Mus musculus Kcnq3 – Potassium voltage-gated channel subfamily KQT member 3 [Q8K3F6]

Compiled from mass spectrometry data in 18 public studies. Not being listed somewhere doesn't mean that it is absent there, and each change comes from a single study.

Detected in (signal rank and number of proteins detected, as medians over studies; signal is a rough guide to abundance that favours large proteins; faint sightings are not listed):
• cerebral cortex	no. 3100 of 6600 (2 studies, 2400 to 3800)
• hippocampus	no. 3300 of 6500 (5 studies, 1900 to 4400)
• brain	no. 4000 of 8300 (5 studies, 3700 to 6400)
• striatum	no. 4500 of 7800 (3 studies, 3700 to 4700)
• thalamus	no. 5600 of 8800 (1 study)
• cortical neurons	no. 5800 of 8600 (1 study)
• kidney	no. 6800 of 11000 (1 study)
• primary neurons	no. 6400 of 9200 (1 study)

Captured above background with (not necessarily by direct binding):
• Kcnq2-FLAG pull-down vs non-FLAG wild-type control [anti-FLAG pull-downs from NP40 lysates of cerebral cortex of adult mice]: quantified only in Kcnq2-FLAG (n=4)
• PSD95 intrabody-TurboID vs control TurboID, wild-type mice, 1 month [biotinylated proteins captured from hippocampal CA1 pyramidal neurons of mice]: 2.5x (n=4)
• PSD95 intrabody-TurboID vs control TurboID, AppNL-G-F mice, 1 month [biotinylated proteins captured from hippocampal CA1 pyramidal neurons of mice]: 2.4x (n=4)
• PSD95-TurboID in stratum oriens vs control TurboID [biotinylated proteins captured from hippocampal CA1 of mice]: 2.9x (n=4)